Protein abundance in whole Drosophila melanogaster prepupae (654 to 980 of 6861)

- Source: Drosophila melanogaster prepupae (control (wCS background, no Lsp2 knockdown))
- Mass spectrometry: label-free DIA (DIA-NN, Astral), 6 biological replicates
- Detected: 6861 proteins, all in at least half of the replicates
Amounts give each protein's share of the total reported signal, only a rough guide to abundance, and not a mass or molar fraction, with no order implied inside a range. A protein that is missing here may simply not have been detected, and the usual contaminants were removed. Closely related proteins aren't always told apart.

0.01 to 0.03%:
symbol,name
Abl,non-specific protein-tyrosine kinase
Acat1,"Acetyl-CoA acetyltransferase 1, isoform A"
Acbp2,Acyl-CoA-binding protein homolog
Acox1,Acyl-coenzyme A oxidase 1
Acsx1L,Luciferin 4-monooxygenase
Akap200,"A kinase anchor protein 200, isoform D"
Akt,RAC serine/threonine-protein kinase
AlaRS,"Alanine--tRNA ligase, cytoplasmic"
ALiX,ALG-2 interacting protein X
alpha-Est4,Alpha-Esterase-4
alpha-Est7,Carboxylic ester hydrolase
alphaCOP,Coatomer subunit alpha
AMPdeam,AMP deaminase
Amph,Amphiphysin
anon-WO02059370.13,Carboxypeptidase
AnxB10,Annexin B10
AP-1-2beta,AP complex subunit beta
AP-2alpha,AP-2 complex subunit alpha
AP-2mu,"Adaptor protein complex 2, mu subunit, isoform A"
ApepP,Xaa-Pro aminopeptidase ApepP
Apt1,palmitoyl-protein hydrolase
Ar4,LD24696p
Aralar,"Electrogenic aspartate/glutamate antiporter Aralar, mitochondrial"
Arpc2,Actin-related protein 2/3 complex subunit 2
AsnRS,"Asparagine--tRNA ligase, cytoplasmic"
AspRS,"Aspartate--tRNA ligase, cytoplasmic"
AspRS-m,"Aspartyl-tRNA synthetase, mitochondrial, isoform D"
axo,Axotactin
Bbd,"Uncharacterized protein, isoform A"
BcDNA:RE63412,E2 ubiquitin-conjugating enzyme
BcDNA:RH45308,Cytochrome b5
bel,ATP-dependent RNA helicase bel
BEST:GH09055,Zinc carboxypeptidase A 1
BEST:GH25016,RE42475p
BG:DS00941.11,GH07914p
bnb,Protein bangles and beads
c11.1,"C11.1, isoform A"
CadN,Neural-cadherin
cass,Apoptosis inhibitor 5 homolog
Ccp84Af,Ccp84Af
Ccp84Ag,Ccp84Ag
CCT2,T-complex protein 1 subunit beta
CCT4,T-complex protein 1 subunit delta
CCT5,T-complex protein 1 subunit epsilon
Cdc37,Hsp90 co-chaperone Cdc37
CDC40,Pre-mRNA-processing factor 17
CG10982,"Uncharacterized protein, isoform B"
CG13096,Ribosomal L1 domain-containing protein CG13096
CG13621,BolA-like protein DDB_G0274169
CG15654,FI16629p1
CG32051,"Uncharacterized protein, isoform O"
CG5171-RC,Trehalose 6-phosphate phosphatase
CG5641,Interleukin enhancer-binding factor 2 homolog
CG7090,FI06485p
CG8154,"Uncharacterized protein, isoform M"
CG8306,Putative fatty acyl-CoA reductase CG8306
Cip4,"Cdc42-interacting protein 4, isoform B"
cl,Thioredoxin domain-containing protein 17
ClC-c,Chloride channel protein
CLIP-190,Restin homolog
Cmpk,UMP-CMP kinase
Cnx99A,"Calnexin 99A, isoform A"
coil,Coilin
coro,Coronin
COX5B,"Cytochrome c oxidase subunit 5B, isoform A"
COX7B,RH19679p
cPges,Cytosolic Prostaglandin E synthase
Cpr,NADPH--cytochrome P450 reductase
Cpr49Af,"Cuticular protein 49Af, isoform A"
Cpr49Ag,Cuticular protein 49Ag
CtsF,Cathepsin F
CtsK1,26-29kD-proteinase
CycY,"Cyclin Y, isoform A"
Cyp12a5,"Probable cytochrome P450 12a5, mitochondrial"
Cyp12d1-p,"Probable cytochrome P450 12d1 proximal, mitochondrial"
Cyp4g1,Cytochrome P450 4g1
Cyp4s3,Probable cytochrome P450 4s3
Cyp6a2,Cytochrome P450 6a2
Cyp6d5,Probable cytochrome P450 6d5
Cyp9f2,Probable cytochrome P450 9f2
D2hgdh,"D-2-hydroxyglutarate dehydrogenase, mitochondrial"
Ddc,Aromatic-L-amino-acid decarboxylase
deltaCOP,Coatomer subunit delta
dj-1beta,Protein dj-1beta
dlg1,Disks large 1 tumor suppressor protein
Dmel\CG10184,LD34157p
Dmel\CG10512,"Uncharacterized protein, isoform A"
Dmel\CG11980,"Uncharacterized protein, isoform B"
Dmel\CG12065,"Uncharacterized protein, isoform A"
Dmel\CG13220,GEO09659p1
Dmel\CG13457,"Uncharacterized protein, isoform B"
Dmel\CG1440,Bleomycin hydrolase
Dmel\CG1532,"Uncharacterized protein, isoform A"
Dmel\CG17271,"Uncharacterized protein, isoform A"
Dmel\CG2915,Zinc carboxypeptidase A 1
Dmel\CG31086,"Uncharacterized protein, isoform A"
Dmel\CG31705,BcDNA.GH07269
Dmel\CG31751,Hydroxylysine kinase
Dmel\CG3358,Deoxyribonuclease TATDN1
Dmel\CG3397,GH17980p
Dmel\CG3588,"Uncharacterized protein, isoform E"
Dmel\CG3999,Glycine cleavage system P protein
Dmel\CG4115,LD12305p
Dmel\CG4586,Acyl-coenzyme A oxidase
Dmel\CG5174,"Uncharacterized protein, isoform M"
Dmel\CG5554,Thioredoxin-related transmembrane protein 1
Dmel\CG5946,NADH-cytochrome b5 reductase
Dmel\CG6178,Luciferin 4-monooxygenase
Dmel\CG6409,GH07049p
Dmel\CG6415,Aminomethyltransferase
Dmel\CG6908,"Uncharacterized protein, isoform B"
Dmel\CG6983,Adipose-secreted signaling protein
Dmel\CG7675,GH26851p
Dmel\CG7906,LP03104p
Dmel\CG7966,Methanethiol oxidase
Dmel\CG8665,10-formyltetrahydrofolate dehydrogenase
Dmel\CG8778,"Enoyl-CoA hydratase, mitochondrial"
Dmel\CG8839,LD05247p
Dmel\CG9380,"Uncharacterized protein, isoform D"
Dmel\CG9512,GH11762p
Dmel\CG9586,Coiled-coil domain-containing protein 43
DmTOM1,"Uncharacterized protein, isoform C"
drk,Growth factor receptor-bound protein 2
Dus4,LD05576p
dUTPase,Deoxyuridine 5'-triphosphate nucleotidohydrolase
EG:103E12.2,GH18858p
Eglp4,"Entomoglyceroporin 4, isoform F"
eIF2beta,Eukaryotic translation initiation factor 2 subunit 2
eIF2gamma,Eukaryotic translation initiation factor 2 subunit 3
eIF3b,Eukaryotic translation initiation factor 3 subunit B
eIF3d1,Eukaryotic translation initiation factor 3 subunit D-1
eIF3f1,Eukaryotic translation initiation factor 3 subunit F-1
eIF3h,Eukaryotic translation initiation factor 3 subunit H
eIF3j,Eukaryotic translation initiation factor 3 subunit J
eIF3l,Eukaryotic translation initiation factor 3 subunit L
eIF4G1,"Eukaryotic translation initiation factor 4G1, isoform B"
eIF4H1,Eukaryotic translation initiation factor 4H
EloB,Elongin B
eRF1,Eukaryotic peptide chain release factor subunit 1
eRF3,Eukaryotic peptide chain release factor GTP-binding subunit
ERp44,"Endoplasmic reticulum protein 44, isoform A"
Etf-QO,Electron transfer flavoprotein-ubiquinone oxidoreductase
Fas1,"Fasciclin 1, isoform D"
Fkbp59,FK506-binding protein 59
flr,Actin-interacting protein 1
Fnta,Protein farnesyltransferase/geranylgeranyltransferase type-1 subunit alpha
G6pd,Glucose-6-phosphate 1-dehydrogenase
Gabat,(S)-3-amino-2-methylpropionate transaminase
gammaCOP,Coatomer subunit gamma
Gar1,H/ACA ribonucleoprotein complex subunit 1
GatB,"Glutamyl-tRNA(Gln) amidotransferase subunit B, mitochondrial"
Gbeta13F,Guanine nucleotide-binding protein subunit beta-1
Gbp2,GH14572p
Gclm,GCS light chain
GCS2beta,Glucosidase 2 subunit beta
GILT1,GILT-like protein 1
Glt,Glutactin
Gnmt,Glycine N-methyltransferase
Gpo1,Glycerol-3-phosphate dehydrogenase
GS,glutamate synthase (NADH)
GstD3,Inactive glutathione S-transferase D3
GstE6,Glutathione S transferase E6
GstO1,Glutathione S transferase O1
GstT1,Glutathione S transferase T1
Gyg,glycogenin glucosyltransferase
Hibch,"3-hydroxyisobutyryl-CoA hydrolase, mitochondrial"
HIPP1,"Enoyl-CoA hydratase, mitochondrial"
Hml,"Hemolectin, isoform B"
Hmt-1,ATP-binding cassette sub-family B member 6
Hpd,4-hydroxyphenylpyruvate dioxygenase
htk,"Hat-trick, isoform D"
IleRS,isoleucine--tRNA ligase
Inx2,Innexin inx2
kcc,"Kazachoc, isoform F"
Khc,Kinesin heavy chain
Klc,Kinesin light chain
kst,"Karst, isoform E"
l(1)G0320,Translocon-associated protein subunit alpha
l(2)34Fc,Defense protein l(2)34Fc
l(2)gl,Lethal(2) giant larvae protein
l(2)k05819,"Lethal (2) k05819, isoform A"
l(3)80Fj,"Lethal (3) 80Fj, isoform A"
L2HGDH,"L-2-hydroxyglutarate dehydrogenase, mitochondrial"
LanA,Laminin subunit alpha
LanB1,Laminin subunit beta-1
LanB2,Laminin subunit gamma-1
Lcp65Ab1/Lcp65Ab2,Larval cuticle protein 65Ab1
Lrpprc2,EG:BACN32G11.3 protein
Lrrk,non-specific serine/threonine protein kinase
lwr,Dorsal interacting protein 4
mAcon2,"Aconitate hydratase, mitochondrial"
Mal-A5,alpha-glucosidase
Map205,205 kDa microtubule-associated protein
me31B,ATP-dependent RNA helicase me31b
mEFTu1,Elongation factor Tu
Men-b,Malic enzyme
MetRS,"Methionine--tRNA ligase, cytoplasmic"
Mic26-27,MICOS complex subunit
Mlc-c,"Myosin light chain cytoplasmic, isoform B"
mlt,GH13040p
mod,DNA-binding protein modulo
Mpi,mannose-6-phosphate isomerase
MsrA,Peptide methionine sulfoxide reductase
mt:Cyt-b,Cytochrome b
Mtap,S-methyl-5'-thioadenosine phosphorylase
Mtch,LD43650p
Mthfs,5-formyltetrahydrofolate cyclo-ligase
Mtp,Microsomal triacylglycerol transfer protein
Myo61F,Unconventional myosin IC
Naa15-16,"N(Alpha)-acetyltransferase 15/16, isoform A"
ND-13B,NADH dehydrogenase (Ubiquinone) 13 kDa B subunit
ND-23,NADH dehydrogenase (ubiquinone) 23 kDa subunit
ND-24,"NADH dehydrogenase (Ubiquinone) 24 kDa subunit, isoform A"
ND-30,"NADH dehydrogenase [ubiquinone] iron-sulfur protein 3, mitochondrial"
ND-42,"NADH dehydrogenase [ubiquinone] 1 alpha subcomplex subunit 10, mitochondrial"
ND-B15,NADH dehydrogenase [ubiquinone] 1 beta subcomplex subunit 4
ND-B17.2,NADH dehydrogenase [ubiquinone] 1 alpha subcomplex subunit 12
ND-B22,NADH dehydrogenase [ubiquinone] 1 beta subcomplex subunit 9
ND-SGDH,"NADH dehydrogenase [ubiquinone] 1 beta subcomplex subunit 5, mitochondrial"
nero,Deoxyhypusine hydroxylase
Neurochondrin,Neurochondrin homolog
Nna1,Cytosolic carboxypeptidase Nna1
Npc2a,NPC intracellular cholesterol transporter 2 homolog a
Nrg,Neuroglian
nrv1,Sodium/potassium-transporting ATPase subunit beta-1
Ns1,Guanine nucleotide-binding protein-like 3 homolog
Nt5b,"5' nucleotidase B, isoform E"
nudC,Nuclear migration protein nudC
Nup188,Nucleoporin Nup188
Ostgamma,GH11935p
p115,General vesicular transport factor p115
P5CDh1,Multifunctional fusion protein
P5CS,Delta-1-pyrroline-5-carboxylate synthase
Pepck2,phosphoenolpyruvate carboxykinase (GTP)
PeriA,LD20793p
Pfas,Phosphoribosylformylglycinamidine synthase
Pgls,Probable 6-phosphogluconolactonase
pix,Protein Pixie
PKD,Serine/threonine-protein kinase
Pli,Protein pellino
PMCA,Calcium-transporting ATPase
poe,Protein purity of essence
Polr2D,DNA-directed RNA polymerase II subunit Rpb4
PPP4R2r,Serine/threonine-protein phosphatase 4 regulatory subunit 2
primo-1,Low molecular weight phosphotyrosine protein phosphatase 1
Prosalpha4,Proteasome subunit alpha type-7-1
Prosbeta1,Proteasome subunit beta
Prps,Ribose-phosphate pyrophosphokinase 2
Prx6a,Peroxiredoxin 6005
Prx6c,Peroxiredoxin 2540-2
Psa,Puromycin-sensitive aminopeptidase
Psat,Phosphoserine aminotransferase
PSMG1,Proteasome assembly chaperone 1
Pus7,Pseudouridylate synthase 7 homolog
Rab2,Ras-related protein Rab-2
Rab5,Ras-related protein Rab5
Rad23,UV excision repair protein RAD23
Rap1,Ras-related protein Rap1
ras,Inosine-5'-monophosphate dehydrogenase
Ras85D,Ras-like protein 1
Ref1,LD24793p
rhea,"Rhea, isoform G"
ringer,Tubulin polymerization-promoting protein homolog
rl,Mitogen-activated protein kinase ERK-A
Rm62,ATP-dependent RNA helicase p62
RpL10,Large ribosomal subunit protein uL16
RpL19,Large ribosomal subunit protein eL19
RpL30,Large ribosomal subunit protein eL30
Rpn11,26S proteasome non-ATPase regulatory subunit 14
Rpn12,26S proteasome non-ATPase regulatory subunit 8
Rpn5,GH11341p
RpS29,Small ribosomal subunit protein uS14
RpS5a,Small ribosomal subunit protein uS7A
Rpt6R,26S proteasome regulatory subunit 8
rump,FI21236p1
Sc2,very-long-chain enoyl-CoA reductase
scf,Reticulocalbin-3
ScpX,Sterol carrier protein 2
ScsbetaG,Succinate--CoA ligase
sdt,MAGUK p55 subfamily member 5
Sec22,"Secretory 22, isoform B"
Sec24CD,"Secretory 24CD, isoform C"
Sec61beta,Protein transport protein Sec61 subunit beta
serp,FI03450p
Sgt,LD24721p
shi,dynamin GTPase
shrb,Charged multivesicular body protein 4
Sip1,GH04176p
SmydA-9,"SET and MYND domain containing, arthropod-specific, member 9, isoform A"
Sod2,"Superoxide dismutase [Mn], mitochondrial"
Sod3,Extracellular superoxide dismutase [Cu-Zn]
SP18,CLIP domain-containing serine protease
Spase25,Signal peptidase complex subunit 2
Sph35,Phenoloxidase-activating factor 2
Sply,Sphingosine-1-phosphate lyase
Spn43Ab,FI01422p
Spp,SD07518p
Srp54k,Signal recognition particle 54 kDa protein
stac,Protein unc-13 homolog 4B
Stip1,Stress-induced-phosphoprotein 1
Strn-Mlck,"Stretchin-Mlck, isoform U"
Syb,Synaptobrevin
Synd,LD46328p
Syp,"Syncrip, isoform J"
Tao,Serine/threonine-protein kinase Tao
Tep2,"Thioester-containing protein 2, isoform D"
Tim8,Mitochondrial import inner membrane translocase subunit Tim8
Trx2,Thioredoxin-2
Trxr1,"Thioredoxin reductase 1, mitochondrial"
twr,Signal peptidase complex catalytic subunit SEC11
TyrRS,Tyrosine--tRNA ligase
Ubc10,Ubiquitin-conjugating enzyme E2-18 kDa
Ubr3,E3 ubiquitin-protein ligase Ubr3
Uch,Ubiquitin carboxyl-terminal hydrolase
Uggt,UDP-glucose:glycoprotein glucosyltransferase
Urod,Uroporphyrinogen decarboxylase
Usp14,Ubiquitin carboxyl-terminal hydrolase
Usp16-45,Ubiquitin carboxyl-terminal hydrolase 16/45
Usp47,Ubiquitin carboxyl-terminal hydrolase 47
ValRS,Valine--tRNA ligase
Vha100-1,V-type proton ATPase subunit a
vig,LD07162p
vig2,SD06613p
Vinc,Vinculin
wdp,Protein windpipe
yellow-f,L-dopachrome tautomerase yellow-f
zormin,"Zormin, isoform J"